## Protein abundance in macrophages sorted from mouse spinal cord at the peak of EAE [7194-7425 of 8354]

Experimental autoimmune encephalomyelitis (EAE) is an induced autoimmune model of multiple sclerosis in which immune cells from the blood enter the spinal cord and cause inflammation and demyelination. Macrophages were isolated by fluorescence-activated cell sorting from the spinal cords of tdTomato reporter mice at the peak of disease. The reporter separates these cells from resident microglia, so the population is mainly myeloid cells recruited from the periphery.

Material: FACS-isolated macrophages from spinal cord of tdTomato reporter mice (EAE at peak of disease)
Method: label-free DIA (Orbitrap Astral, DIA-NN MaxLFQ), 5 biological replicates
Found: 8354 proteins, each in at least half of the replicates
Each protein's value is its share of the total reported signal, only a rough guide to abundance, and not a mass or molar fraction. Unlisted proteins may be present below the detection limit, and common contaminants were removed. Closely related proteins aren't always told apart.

| gene | abundance (ppm) | seen in |
| --- | --- | --- |
| Rnf34 | 0.65 | 5/5 |
| Cflar | 0.65 | 5/5 |
| Cmc2 | 0.65 | 5/5 |
| Fdxacb1 | 0.64 | 5/5 |
| Tent5a | 0.64 | 5/5 |
| Pithd1 | 0.64 | 5/5 |
| Nrif1 | 0.64 | 4/5 |
| Ighg1 | 0.64 | 5/5 |
| Slc25a23 | 0.63 | 5/5 |
| Enpp5 | 0.63 | 5/5 |
| Nt5m | 0.63 | 5/5 |
| Slx9 | 0.63 | 5/5 |
| Anapc10 | 0.63 | 5/5 |
| Fbxo33 | 0.63 | 5/5 |
| C1rl | 0.63 | 5/5 |
| Tom1l2 | 0.63 | 5/5 |
| Ext1 | 0.62 | 5/5 |
| Rttn | 0.62 | 5/5 |
| Tesk1 | 0.62 | 5/5 |
| Camsap1 | 0.62 | 5/5 |
| Ighg2b | 0.62 | 5/5 |
| Sult1a1 | 0.62 | 3/5 |
| Apbb2 | 0.62 | 4/5 |
| Tstd2 | 0.62 | 5/5 |
| Itpripl2 | 0.62 | 5/5 |
| Gnai1 | 0.62 | 5/5 |
| Polr3h | 0.62 | 5/5 |
| Jade2 | 0.62 | 4/5 |
| Poc1a | 0.62 | 5/5 |
| Bag3 | 0.62 | 5/5 |
| Gria3 | 0.61 | 3/5 |
| Eral1 | 0.61 | 5/5 |
| Soat2 | 0.61 | 3/5 |
| Tsen54 | 0.61 | 4/5 |
| Kat14 | 0.61 | 5/5 |
| Tomm7 | 0.61 | 4/5 |
| Rpusd4 | 0.61 | 5/5 |
| Snx19 | 0.6 | 5/5 |
| Zbtb17 | 0.6 | 5/5 |
| Fzr1 | 0.6 | 5/5 |
| Fbxo42 | 0.6 | 5/5 |
| Homer1 | 0.6 | 5/5 |
| Clec5a | 0.6 | 4/5 |
| Dhcr24 | 0.6 | 5/5 |
| Trub1 | 0.6 | 3/5 |
| Nrp2 | 0.6 | 5/5 |
| Q8BN57 | 0.6 | 5/5 |
| Ubap2 | 0.6 | 5/5 |
| Pigx | 0.6 | 5/5 |
| Fuom | 0.6 | 5/5 |
| Fam174a | 0.6 | 5/5 |
| Tti2 | 0.6 | 5/5 |
| Ttc7b | 0.6 | 5/5 |
| Hmg20a | 0.6 | 4/5 |
| Kctd9 | 0.6 | 5/5 |
| Serpinb2 | 0.6 | 4/5 |
| Taf11 | 0.59 | 5/5 |
| Fem1b | 0.59 | 5/5 |
| Lpar5 | 0.59 | 4/5 |
| Rpusd2 | 0.59 | 5/5 |
| Llgl2 | 0.59 | 5/5 |
| Tagln | 0.59 | 4/5 |
| Adam23 | 0.59 | 5/5 |
| Csf3r | 0.59 | 5/5 |
| Hgh1 | 0.59 | 5/5 |
| Gpr137b | 0.59 | 5/5 |
| Scai | 0.58 | 5/5 |
| Stard7 | 0.58 | 4/5 |
| Mnat1 | 0.58 | 4/5 |
| Ddx28 | 0.58 | 5/5 |
| Snx33 | 0.58 | 5/5 |
| Rai1 | 0.58 | 5/5 |
| Prf1 | 0.58 | 5/5 |
| Serpina3k | 0.58 | 4/5 |
| Cep76 | 0.58 | 5/5 |
| Pyroxd1 | 0.58 | 5/5 |
| Kif2c | 0.57 | 5/5 |
| Med6 | 0.57 | 5/5 |
| Abi2 | 0.57 | 5/5 |
| Nop53 | 0.57 | 5/5 |
| Chfr | 0.57 | 4/5 |
| Aplf | 0.57 | 4/5 |
| Pklr | 0.57 | 5/5 |
| Nemp2 | 0.57 | 5/5 |
| Smurf1 | 0.57 | 4/5 |
| Bcam | 0.57 | 5/5 |
| Cdin1 | 0.57 | 4/5 |
| Fdx2 | 0.57 | 5/5 |
| Zfand1 | 0.57 | 5/5 |
| Nfkbia | 0.56 | 4/5 |
| Atg14 | 0.56 | 4/5 |
| Akt1s1 | 0.56 | 5/5 |
| Cry1 | 0.56 | 5/5 |
| Pgap2 | 0.56 | 4/5 |
| Cdc42bpg | 0.56 | 5/5 |
| Kct2 | 0.56 | 5/5 |
| Setd6 | 0.56 | 5/5 |
| Narf | 0.56 | 5/5 |
| Flnc | 0.56 | 5/5 |
| Erf | 0.56 | 5/5 |
| Vezt | 0.56 | 5/5 |
| Gtdc1 | 0.56 | 4/5 |
| Acyp2 | 0.56 | 5/5 |
| Entpd6 | 0.56 | 4/5 |
| Mrpl50 | 0.56 | 5/5 |
| Fer | 0.56 | 5/5 |
| Dennd2d | 0.56 | 5/5 |
| Fbxw5 | 0.56 | 4/5 |
| Tpm2 | 0.55 | 4/5 |
| Ticam2 | 0.55 | 5/5 |
| Ubqln4 | 0.55 | 4/5 |
| Sppl3 | 0.55 | 5/5 |
| Col2a1 | 0.55 | 3/5 |
| Cyp7b1 | 0.55 | 5/5 |
| Lin54 | 0.55 | 5/5 |
| Ubxn8 | 0.55 | 5/5 |
| Taf1c | 0.55 | 5/5 |
| Rsl24d1 | 0.55 | 4/5 |
| Gap43 | 0.55 | 5/5 |
| Lamb1 | 0.55 | 3/5 |
| Tmem161b | 0.55 | 5/5 |
| Pou2f1 | 0.55 | 5/5 |
| Atf3 | 0.55 | 5/5 |
| Spats2 | 0.55 | 3/5 |
| Ptprm | 0.54 | 3/5 |
| Foxj2 | 0.54 | 5/5 |
| Ddb2 | 0.54 | 5/5 |
| Slc30a4 | 0.54 | 5/5 |
| Pcgf1 | 0.54 | 4/5 |
| Gapt | 0.54 | 5/5 |
| Mllt10 | 0.54 | 4/5 |
| Tmtc4 | 0.54 | 5/5 |
| Timm10b | 0.54 | 4/5 |
| Phf12 | 0.53 | 5/5 |
| Sez6l2 | 0.53 | 4/5 |
| Anln | 0.53 | 5/5 |
| Papolg | 0.53 | 5/5 |
| Gpr65 | 0.53 | 5/5 |
| Irf1 | 0.53 | 3/5 |
| Mapre3 | 0.53 | 5/5 |
| Uri1 | 0.53 | 5/5 |
| Sorbs1 | 0.53 | 3/5 |
| Rpusd1 | 0.53 | 5/5 |
| Mlxip | 0.53 | 4/5 |
| Azi2 | 0.53 | 5/5 |
| Pbx2 | 0.53 | 5/5 |
| Phldb1 | 0.52 | 5/5 |
| Pdlim2 | 0.52 | 5/5 |
| Ern1 | 0.52 | 5/5 |
| Ormdl1 | 0.52 | 5/5 |
| Ube2q2 | 0.52 | 5/5 |
| Scap | 0.52 | 5/5 |
| Mnt | 0.52 | 5/5 |
| Pla2g6 | 0.52 | 4/5 |
| Slc46a1 | 0.52 | 3/5 |
| Ctse | 0.52 | 3/5 |
| Ppp1r13l | 0.52 | 5/5 |
| Tm2d3 | 0.51 | 5/5 |
| Ankrd13d | 0.51 | 5/5 |
| Cfap418 | 0.51 | 3/5 |
| Prkce | 0.51 | 5/5 |
| Plpp5 | 0.51 | 5/5 |
| Klf3 | 0.51 | 4/5 |
| Selenow | 0.51 | 5/5 |
| Gstcd | 0.51 | 5/5 |
| Pomt2 | 0.51 | 5/5 |
| Cplx1 | 0.51 | 4/5 |
| Ctsw | 0.51 | 4/5 |
| Dus4l | 0.51 | 5/5 |
| Dpysl4 | 0.51 | 3/5 |
| Sh3gl2 | 0.5 | 4/5 |
| Q91WD4 | 0.5 | 5/5 |
| Tada3 | 0.5 | 5/5 |
| Ipcef1 | 0.5 | 5/5 |
| Recql5 | 0.5 | 5/5 |
| Serpinb1b | 0.49 | 4/5 |
| Gc | 0.49 | 3/5 |
| Rfxank | 0.49 | 4/5 |
| Pced1b | 0.49 | 5/5 |
| Rfxap | 0.49 | 3/5 |
| Polr1g | 0.49 | 5/5 |
| Yju2 | 0.48 | 5/5 |
| Rnf220 | 0.48 | 5/5 |
| Mmp8 | 0.48 | 5/5 |
| Igkv12-41 | 0.48 | 4/5 |
| Tmco3 | 0.48 | 4/5 |
| Srr | 0.48 | 4/5 |
| Trim11 | 0.48 | 5/5 |
| Klhl18 | 0.48 | 5/5 |
| Dock6 | 0.48 | 5/5 |
| Fam193a | 0.48 | 5/5 |
| Ttpal | 0.48 | 5/5 |
| Phf24 | 0.48 | 5/5 |
| Znf768 | 0.48 | 4/5 |
| Atrip | 0.48 | 5/5 |
| Zbtb33 | 0.48 | 5/5 |
| Igkv9-120 | 0.47 | 3/5 |
| St8sia4 | 0.47 | 5/5 |
| Zcchc4 | 0.47 | 5/5 |
| Q8K207 | 0.47 | 3/5 |
| Xylt2 | 0.47 | 5/5 |
| Mad2l1bp | 0.47 | 5/5 |
| Atad5 | 0.47 | 5/5 |
| Gria2 | 0.47 | 4/5 |
| Sema7a | 0.47 | 5/5 |
| Polg2 | 0.47 | 5/5 |
| Trim23 | 0.47 | 4/5 |
| Tafazzin | 0.47 | 5/5 |
| Rbm15b | 0.46 | 5/5 |
| Aste1 | 0.46 | 5/5 |
| Apcs | 0.46 | 4/5 |
| Socs6 | 0.46 | 4/5 |
| Tspan13 | 0.46 | 5/5 |
| Gab1 | 0.46 | 5/5 |
| Cd83 | 0.46 | 5/5 |
| Sncb | 0.46 | 5/5 |
| Iqce | 0.45 | 4/5 |
| Micu3 | 0.45 | 4/5 |
| Miga1 | 0.45 | 4/5 |
| Micall1 | 0.45 | 4/5 |
| Cldn1 | 0.45 | 5/5 |
| Orm1 | 0.45 | 4/5 |
| Csnk1g2 | 0.45 | 5/5 |
| Atp8b2 | 0.45 | 5/5 |
| Yrdc | 0.45 | 5/5 |
| Gtpbp6 | 0.45 | 5/5 |
| Mtfp1 | 0.44 | 4/5 |
| Ffar2 | 0.44 | 3/5 |
| Mtrr | 0.44 | 4/5 |
| Rbfa | 0.44 | 5/5 |
| R3hdm2 | 0.44 | 4/5 |
| Clk4 | 0.44 | 5/5 |